**Transmembrane protein NDG-4 (ndg-4) in Caenorhabditis elegans [G5EF61]**

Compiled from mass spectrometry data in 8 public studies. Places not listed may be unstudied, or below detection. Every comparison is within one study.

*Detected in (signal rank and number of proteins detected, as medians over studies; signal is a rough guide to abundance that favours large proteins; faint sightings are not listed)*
  young adult | rank 2100 of 5400 (1 study)
  whole animal | rank 2600 of 5500 (2 studies, 2200 to 2900)
  whole body | rank 3200 of 5100 (3 studies, 2800 to 3400)

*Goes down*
  UV-B (60 mJ/cm2, 6 h) vs mock treatment, in whole L1 larvae of Caenorhabditis elegans lin-52(n771) mutants: 2x (n=5)
  day 5 vs day 1 of adulthood, wild type, in whole adult C. elegans worms: 1.9x (n=4)

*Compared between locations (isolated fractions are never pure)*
  gonad vs intestine, single-worm tissue, in Caenorhabditis elegans: quantified only in intestine, 1 worm (n=6)
  gonad vs intestine, tissue pooled from five worms, in Caenorhabditis elegans: quantified only in intestine, 5 worms (n=4)